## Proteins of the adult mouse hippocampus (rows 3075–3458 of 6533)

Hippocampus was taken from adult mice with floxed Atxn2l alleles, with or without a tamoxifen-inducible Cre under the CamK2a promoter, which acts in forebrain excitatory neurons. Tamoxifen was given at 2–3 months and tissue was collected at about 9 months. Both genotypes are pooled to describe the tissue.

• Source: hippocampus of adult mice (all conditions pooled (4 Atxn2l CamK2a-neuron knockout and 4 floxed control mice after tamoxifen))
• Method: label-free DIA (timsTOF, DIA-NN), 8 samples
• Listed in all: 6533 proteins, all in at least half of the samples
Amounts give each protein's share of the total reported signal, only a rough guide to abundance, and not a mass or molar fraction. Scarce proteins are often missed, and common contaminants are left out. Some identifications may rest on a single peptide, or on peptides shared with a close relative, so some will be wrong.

• ANKRD28: 31 ppm
• ZC3H4: 31 ppm
• TRPS1: 31 ppm, found in 6 of 8
• NUDT11: 31 ppm
• VPS28: 31 ppm
• ATG5: 31 ppm
• PYCR2: 31 ppm
• EPB41: 31 ppm
• LPIN2: 31 ppm
• EDIL3: 31 ppm
• ENPP6: 31 ppm
• COQ3: 31 ppm
• NDUFB1: 31 ppm, found in 5 of 8
• SDHAF2: 31 ppm
• SNRK: 31 ppm
• PDLIM1: 31 ppm
• AJM1: 31 ppm
• PDCD10: 31 ppm
• DOCK10: 31 ppm
• PIK3R2: 31 ppm
• PCSK1: 31 ppm
• SERPINB9: 31 ppm, found in 7 of 8
• ARHGAP12: 31 ppm
• ZYG11B: 31 ppm
• MRPL21: 31 ppm
• DGLUCY: 31 ppm
• PAK5: 31 ppm
• ENY2: 31 ppm
• CSNK1A1: 31 ppm
• LYPLA1: 31 ppm
• DYNLT1: 31 ppm
• UQCC2: 31 ppm
• USP39: 31 ppm
• SRGAP1: 31 ppm
• RIMS3: 31 ppm
• GOSR1: 31 ppm
• TUBAL3: 31 ppm
• GUK1: 31 ppm
• SRRM1: 30 ppm
• ZNF512: 30 ppm
• CRBN: 30 ppm
• GALNT17: 30 ppm
• KIDINS220 (Kinase D-interacting substrate of 220 kDa) from Macaca nemestrina: 30 ppm
• EPM2AIP1: 30 ppm
• NUP155: 30 ppm
• GCDH: 30 ppm
• IP6K1: 30 ppm
• TRIQK: 30 ppm, found in 6 of 8
• TNPO1: 30 ppm
• DSCAML1: 30 ppm
• FYTTD1: 30 ppm
• KLHL22: 30 ppm
• UBASH3B: 30 ppm
• PKP2: 30 ppm
• CDH10: 30 ppm
• PISD: 30 ppm
• TRAPPC8: 30 ppm
• SLC25A20: 30 ppm
• UAP1: 30 ppm
• TAFA1: 30 ppm
• MTX1: 30 ppm
• CLIP3: 30 ppm
• PCIF1: 30 ppm
• ARHGEF17: 30 ppm
• GATM: 30 ppm
• PCSK2: 30 ppm
• GYG1: 30 ppm
• PNPT1: 30 ppm
• UNC5A: 30 ppm
• PCDH9: 30 ppm
• TMED5: 30 ppm
• ACSS1: 30 ppm
• EFL1: 30 ppm
• NIBAN2: 30 ppm
• HCCS: 30 ppm
• SAFB2: 30 ppm
• ZPR1: 30 ppm
• ANXA2: 30 ppm
• TMOD3: 30 ppm
• SLC8A3: 30 ppm
• PPP2R2C: 30 ppm
• STAT3: 30 ppm
• IFT22: 30 ppm
• HTATSF1: 30 ppm
• FDXR: 30 ppm
• SPOCK1: 30 ppm
• LSM8: 29 ppm
• ACBD5: 29 ppm
• RPA1: 29 ppm
• RAB31: 29 ppm
• H1-4: 29 ppm
• CACNA1A: 29 ppm
• Fam107b (Protein FAM107B isoform X1) from Dipodomys ordii: 29 ppm
• SEMA4B: 29 ppm
• RTN4IP1: 29 ppm
• CYTH3: 29 ppm
• APC: 29 ppm
• DPM1: 29 ppm
• GIGYF2: 29 ppm
• HSPG2: 29 ppm
• ARIH2: 29 ppm
• FCHO2: 29 ppm
• ARHGAP31: 29 ppm
• GSS: 29 ppm
• NAA10: 29 ppm
• BPNT2: 29 ppm
• SCYL1: 29 ppm
• DNAJB6: 29 ppm, found in 7 of 8
• SNX24: 29 ppm
• MAN2C1: 29 ppm
• PDZD8: 29 ppm
• DHX30: 29 ppm
• PRPF3: 29 ppm
• TP53I11: 29 ppm
• PRKAA2: 29 ppm
• TOMM7: 29 ppm
• TMSB4X: 29 ppm
• ARHGEF26: 29 ppm
• DENND1A: 29 ppm
• RAB2B: 29 ppm
• SURF4: 29 ppm
• FGF12: 29 ppm
• RALBP1: 29 ppm
• PJA2: 29 ppm
• PIR: 29 ppm
• PALLD: 29 ppm
• LYST: 29 ppm
• NOP10: 29 ppm
• NDUFAF8: 29 ppm
• MRPL3: 29 ppm
• YTHDC2: 29 ppm
• RAPH1: 29 ppm
• PRPF4B: 29 ppm
• EGFR: 29 ppm
• CADPS2: 29 ppm
• CTPS2: 29 ppm
• NAA35: 29 ppm
• CRELD2: 29 ppm
• PPP1R14B: 28 ppm
• PPP1R8: 28 ppm
• KLHL3: 28 ppm
• SYT12: 28 ppm
• MCUR1: 28 ppm
• TMEM132B (Transmembrane protein 132B) from Canis lupus: 28 ppm
• ACYP2: 28 ppm
• FLAD1: 28 ppm
• ELMO1: 28 ppm
• STOM: 28 ppm
• THOC7: 28 ppm
• ARHGAP26: 28 ppm
• SH2B1: 28 ppm
• ACOT9: 28 ppm
• DOK6: 28 ppm
• BPGM: 28 ppm
• LSM1: 28 ppm
• COBLL1: 28 ppm
• ODR4: 28 ppm
• MVB12B: 28 ppm
• CHAMP1: 28 ppm
• CAD: 28 ppm
• CNPY3: 28 ppm
• TUBGCP2: 28 ppm
• RASGEF1A: 28 ppm
• AKAP5: 28 ppm
• UBXN1: 28 ppm
• PPP2R2D: 28 ppm
• SERINC1: 28 ppm
• PRORSD1P: 28 ppm
• PLPPR3: 28 ppm
• TRPM3: 28 ppm
• ZMPSTE24: 28 ppm
• RMND5A: 28 ppm
• ANKRD29: 28 ppm
• SCRN3: 28 ppm
• PRKAB2: 28 ppm
• CBLN4: 28 ppm
• TXNRD1: 28 ppm
• FMR1: 28 ppm
• MAP3K7: 28 ppm
• LMAN2L: 28 ppm
• CYTH1: 28 ppm
• ZMYM4: 28 ppm
• NCSTN: 28 ppm
• KCNJ4: 28 ppm
• ICA1: 27 ppm
• TTC9C: 27 ppm
• COA7: 27 ppm, found in 6 of 8
• PDE8B: 27 ppm
• ITFG1: 27 ppm
• SMARCD2: 27 ppm, found in 7 of 8
• CA11: 27 ppm
• SPG7: 27 ppm
• BDNF: 27 ppm
• CHMP1B: 27 ppm
• OPHN1: 27 ppm
• SMARCA5: 27 ppm
• LMAN1: 27 ppm
• ARHGEF1: 27 ppm
• PCDHGC5: 27 ppm
• PCDH7: 27 ppm
• PITHD1: 27 ppm
• DCP1A: 27 ppm
• RER1: 27 ppm
• BMERB1: 27 ppm
• PSMG1: 27 ppm
• KCNA4: 27 ppm
• SRSF9: 27 ppm, found in 7 of 8
• CRYL1: 27 ppm
• PENK: 27 ppm
• RIT2: 27 ppm
• RALYL: 27 ppm
• MTARC2: 27 ppm
• CSNK1D: 27 ppm
• ATP6V1C2: 27 ppm
• GNA12: 27 ppm
• CPD: 27 ppm
• BCL11B: 27 ppm
• GLCCI1: 27 ppm
• INIP: 27 ppm
• MDGA1: 27 ppm
• ERF: 27 ppm
• NARS2: 27 ppm
• ZER1: 27 ppm
• HMGB3: 27 ppm
• CAPN1: 27 ppm
• CNNM3: 27 ppm
• TNKS1BP1: 27 ppm
• HDAC2: 27 ppm
• MRPL20: 27 ppm
• OSBPL10: 27 ppm
• TRAPPC2L: 27 ppm
• SEC11C: 27 ppm
• IGSF8: 27 ppm
• POMGNT2: 27 ppm
• RANBP10: 27 ppm
• CXADR: 27 ppm, found in 7 of 8
• PHF14: 27 ppm
• LAMB2: 27 ppm
• STX8: 27 ppm
• HSPA13: 27 ppm
• RNF40: 27 ppm
• TCF4: 27 ppm
• LUZP1: 27 ppm
• AS3MT: 27 ppm, found in 5 of 8
• CARTPT: 27 ppm
• PHLDA1: 26 ppm
• CPT2: 26 ppm
• PFKFB2: 26 ppm
• MAPK8IP1: 26 ppm
• FDPS: 26 ppm
• COL6A3: 26 ppm
• NAGA: 26 ppm
• HERC1: 26 ppm
• WTAP: 26 ppm
• MRPS16: 26 ppm
• S100A4: 26 ppm
• INSR: 26 ppm
• ITIH3: 26 ppm
• HYPK: 26 ppm
• GOLM2: 26 ppm
• YAP1: 26 ppm
• STRIP1: 26 ppm
• RBM17: 26 ppm
• EVI5L: 26 ppm
• NRIP3: 26 ppm
• ARFGEF1: 26 ppm
• EIF2B1: 26 ppm
• MPDZ: 26 ppm
• EML4: 26 ppm
• SNX18: 26 ppm
• CPNE5: 26 ppm
• ABHD3: 26 ppm, found in 6 of 8
• MAP3K4: 26 ppm
• PLXNA3: 26 ppm
• RPL26: 26 ppm
• WDR45: 26 ppm
• RP2: 26 ppm
• GABRB1: 26 ppm
• PPIL4: 26 ppm
• NYAP2: 26 ppm
• CBX1: 26 ppm
• GYS1: 26 ppm
• SIDT1: 26 ppm
• ARFGAP2: 26 ppm
• IDS: 26 ppm
• APEH: 26 ppm
• WIPI2: 26 ppm
• SAMD12: 26 ppm
• DNAJC3: 26 ppm
• RAP2C: 26 ppm
• CDS1: 26 ppm
• CROCC: 26 ppm
• RPS6KA3: 26 ppm
• RBM3: 26 ppm
• DES: 26 ppm
• FAM120C (Constitutive coactivator of PPAR-gamma-like protein 2 isoform X1) from Odobenus rosmarus: 26 ppm
• PHLDB1: 26 ppm
• BAG4: 26 ppm
• R3HDM1: 26 ppm
• DIP2A: 26 ppm
• TTPAL: 26 ppm
• SUOX: 26 ppm, found in 4 of 8
• ABLIM3: 26 ppm
• POLR2B: 26 ppm
• WWC1: 26 ppm
• OTUD7A: 26 ppm
• RBM26: 26 ppm
• PDXDC1: 26 ppm
• NLGN2: 26 ppm
• PGM2: 26 ppm
• ZFTRAF1: 26 ppm
• NQO2: 26 ppm
• GTF2F2: 26 ppm
• ARL5A: 26 ppm
• UTRN: 26 ppm
• RBM22: 26 ppm
• SF3B4: 26 ppm
• IVNS1ABP: 26 ppm
• RNF141: 26 ppm
• KIF1B: 26 ppm
• S100a16 (Protein S100) from Cephalopterus ornatus: 26 ppm, found in 7 of 8
• POLR2F: 26 ppm
• QRICH1: 26 ppm
• ARMCX3: 26 ppm
• CIAO1: 25 ppm
• ZDHHC17: 25 ppm
• UNK: 25 ppm
• MRPL41: 25 ppm
• DNAJB12: 25 ppm
• RNF114: 25 ppm
• BET1: 25 ppm
• VPS37C: 25 ppm, found in 6 of 8
• TBC1D13: 25 ppm
• PTPN1: 25 ppm
• SPCS2: 25 ppm
• GPSM1: 25 ppm
• TMX3: 25 ppm
• LZTS3: 25 ppm
• AIMP1: 25 ppm
• UBR7: 25 ppm
• GDE1: 25 ppm
• CAVIN2: 25 ppm
• PRKACB: 25 ppm, found in 7 of 8
• GLIPR2: 25 ppm, found in 7 of 8
• WDR20: 25 ppm
• SPAG7: 25 ppm
• RIMS2: 25 ppm
• PLA2G6: 25 ppm
• PRKCD: 25 ppm
• MRPL27: 25 ppm
• NOCT: 25 ppm
• CRHBP: 25 ppm
• EXOC6: 25 ppm
• CNNM1: 25 ppm
• PPM1L: 25 ppm
• JPH1: 25 ppm
• PTPN3: 25 ppm
• HMG20A: 25 ppm
• RUFY2: 25 ppm
• UBE3C: 25 ppm
• BBS1: 25 ppm
• LAMTOR2: 25 ppm
• CDH8: 25 ppm
• RUNDC3B: 25 ppm
• RGS3: 25 ppm, found in 7 of 8
• CCDC90B: 25 ppm
• PKIG: 25 ppm
• QARS1: 25 ppm
• FAM210A (Family with sequence similarity 210 member A) from Pelodiscus sinensis: 25 ppm
• ZFYVE21: 25 ppm
• KIFC2: 25 ppm
• CPNE8: 25 ppm
• THUMPD1: 25 ppm
• TTL: 25 ppm
• CASQ2: 25 ppm, found in 7 of 8
• HECW2: 24 ppm
• PLPP3: 24 ppm
• PRKACA: 24 ppm
• NUP210: 24 ppm
• AMOT: 24 ppm
• BICD2: 24 ppm
• MTREX: 24 ppm
• RPS6KA1: 24 ppm
• MTMR10: 24 ppm